Title: Arabidopsis thaliana Nuclear pore complex protein NUP62 (NUP62)

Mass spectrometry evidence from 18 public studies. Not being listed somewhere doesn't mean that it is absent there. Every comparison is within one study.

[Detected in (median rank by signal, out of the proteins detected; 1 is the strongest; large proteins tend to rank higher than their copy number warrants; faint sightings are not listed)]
cultured cells	no. 1300 of 3500 (3 studies, 1300 to 2300)
mature pollen	no. 1600 of 3700 (1 study)
root	no. 2400 of 6200 (2 studies, 1900 to 2900)
cell suspension culture	no. 2300 of 4800 (1 study)
leaf	no. 2100 of 4300 (1 study)
seedling	no. 2300 of 5000 (5 studies, 2100 to 3300)
seed	no. 4800 of 7800 (1 study)

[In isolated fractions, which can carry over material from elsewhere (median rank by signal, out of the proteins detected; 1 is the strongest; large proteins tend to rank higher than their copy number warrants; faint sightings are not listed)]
leaf nuclei, nuclear extract	no. 360 of 1600 (1 study)
root, plasma membrane	no. 1300 of 4800 (1 study)

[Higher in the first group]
Arabidopsis thaliana plants; nitrogen starvation vs control with nitrogen, in atg7 knockout: 2.2-fold (n=4)

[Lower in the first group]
Arabidopsis thaliana plants; carbon starvation vs control with carbon, in atg5 knockout: 3.1-fold (n=4)
Arabidopsis thaliana plants; carbon starvation vs control with carbon, in atg7 knockout: 2.6-fold (n=4)
Arabidopsis thaliana plants; carbon starvation vs control with carbon, in atg8 nine-gene mutant: 3.8-fold (n=4)

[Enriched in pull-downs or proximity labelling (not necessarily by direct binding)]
streptavidin pull-downs of biotinylated proteins from 4-day-old Arabidopsis thaliana seedlings; PNET1-TurboID pull-down vs wild type: quantified only in PNET1-TurboID (n=2)